## CYP4A21 (Taurochenodeoxycholic 6 alpha-hydroxylase) in Sus scrofa

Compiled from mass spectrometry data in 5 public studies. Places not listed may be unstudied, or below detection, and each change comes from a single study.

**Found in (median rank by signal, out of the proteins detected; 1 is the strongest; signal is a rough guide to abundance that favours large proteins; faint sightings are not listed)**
- liver  #150 of 1900 (1 study)
- liver  #230 of 1500 (1 study)
- glomerulus  #750 of 1400 (1 study)

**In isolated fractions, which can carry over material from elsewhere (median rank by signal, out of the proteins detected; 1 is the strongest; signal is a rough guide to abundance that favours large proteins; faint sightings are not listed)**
- liver, microsomes  #150 of 1000 (2 studies, 36 to 270)

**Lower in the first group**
- liver microsomes of Göttingen minipigs | postnatal day 28 vs adult | 2.7× (n=4)
- liver microsomes of Göttingen minipigs | postnatal day 7 vs adult | 8.5× (n=4)
- liver microsomes of Göttingen minipigs | postnatal day 3 vs adult | 14× (n=4)
- liver microsomes of Göttingen minipigs | postnatal day 1 vs adult | 25× (n=4)
- liver microsomes of Göttingen minipigs | gestational day 108 vs adult | 19× (n=4)